## rplD, Large ribosomal subunit protein uL4, Pseudomonas putida [Q88QN4]

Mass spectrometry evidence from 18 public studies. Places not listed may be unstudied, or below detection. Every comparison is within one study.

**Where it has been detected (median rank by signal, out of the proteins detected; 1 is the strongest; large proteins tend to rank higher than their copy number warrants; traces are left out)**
cultured cells | no. 51 of 2000 (17 studies, middle half 43 to 75)

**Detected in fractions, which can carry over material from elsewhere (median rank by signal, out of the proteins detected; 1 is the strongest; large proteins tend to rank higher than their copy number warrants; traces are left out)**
cultured cells, membranes | no. 97 of 2400 (1 study)

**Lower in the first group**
Pseudomonas putida KT2440 isoprenol-producing CRISPRi strains | CRISPRi of PP_0812, PP_0815 vs control strain | 1.6x (n=3)
Pseudomonas putida KT2440 isoprenol-producing CRISPRi strains | CRISPRi of PP_0812, PP_4189 vs control strain | 1.5x (n=3)
Pseudomonas putida KT2440 isoprenol-producing CRISPRi strains | CRISPRi of PP_0813, PP_0815, PP_1317 vs control strain | 1.5x (n=3)
Pseudomonas putida KT2440 CRISPRi strains engineered for isoprenol production | CRISPRi PP_0368+PP_0751+PP_0812 vs control strain | 1.7x (n=3)
Pseudomonas putida KT2440 CRISPRi strains engineered for isoprenol production | CRISPRi PP_0368+PP_0812+PP_0814 vs control strain | 1.6x (n=3)
Pseudomonas putida KT2440 CRISPRi strains engineered for isoprenol production | CRISPRi PP_0368+PP_0812+PP_0815+PP_2136 vs control strain | 1.5x (n=3)
Pseudomonas putida KT2440 CRISPRi strains engineered for isoprenol production | CRISPRi PP_0751+PP_0815+PP_4189 vs control strain | 1.6x (n=3)
Pseudomonas putida KT2440 CRISPRi strains engineered for isoprenol production | CRISPRi PP_0813+PP_0814+PP_0815 vs control strain | 2.1x (n=3)